Title: Kinase D-interacting substrate of 220 kDa B (kidins220b), Danio rerio [Q7T163]

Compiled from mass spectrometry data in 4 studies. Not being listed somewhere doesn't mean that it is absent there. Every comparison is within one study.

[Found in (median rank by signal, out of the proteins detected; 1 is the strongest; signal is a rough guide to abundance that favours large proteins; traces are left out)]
retina — #460 of 1300 (1 study)
larva — #2800 of 6000 (1 study)
embryo — #5000 of 7700 (1 study)

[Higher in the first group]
day 28 (late stationary phase) vs day 4 (early exponential phase) — zebrafish PAC2 embryonic cell line cultured cells — 2.4-fold (n=3)
day 18 (early stationary phase) vs day 7 (mid-exponential phase) — zebrafish PAC2 embryonic cell line cultured cells — 1.8-fold (n=3)